## Equus caballus CASP3 – Caspase-3

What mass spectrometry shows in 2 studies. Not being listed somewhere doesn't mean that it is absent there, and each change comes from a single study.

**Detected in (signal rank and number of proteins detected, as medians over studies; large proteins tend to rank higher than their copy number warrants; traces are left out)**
• myofibroblasts — no. 1200 of 3200 (1 study)
• common digital extensor tendon — no. 2500 of 3800 (1 study)
• superficial digital flexor tendon — no. 2800 of 4600 (1 study)